Bacteroides thetaiotaomicron rpmB (Large ribosomal subunit protein bL28) [Q8A999]

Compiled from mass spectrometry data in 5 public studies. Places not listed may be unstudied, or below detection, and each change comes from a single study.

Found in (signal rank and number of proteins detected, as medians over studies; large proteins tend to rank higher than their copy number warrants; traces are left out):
cultured cells	no. 160 of 1900 (4 studies, 54 to 680)
cultured cells (Bacteroides thetaiotaomicron with Agathobacter rectalis)	no. 180 of 2000 (1 study)

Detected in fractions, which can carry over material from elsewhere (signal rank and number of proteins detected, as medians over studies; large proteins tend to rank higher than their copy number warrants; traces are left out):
cultured cells, membranes	no. 56 of 3200 (1 study)

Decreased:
Bacteroides thetaiotaomicron VPI-5482 cultures in minimal medium; egg-white protein vs glucose as sole carbon source: 2.3× (n=3)
Bacteroides thetaiotaomicron VPI-5482 cultures in minimal medium; mucin vs glucose as sole carbon source: 1.9× (n=3)
Bacteroides thetaiotaomicron VPI-5482 cultures in minimal medium; soy protein vs glucose as sole carbon source: 2× (n=3)
Bacteroides thetaiotaomicron VPI-5482 cultures in minimal medium; egg-white protein vs yeast protein as sole carbon source: 1.7× (n=4)
whole cells of Bacteroides thetaiotaomicron VPI-5482; rokA (glucokinase) deletion vs wild type: 1.7× (n=5)
whole cells of Bacteroides thetaiotaomicron VPI-5482; rokA deletion in ppGpp0 background vs ppGpp0 alone: 1.6× (n=6)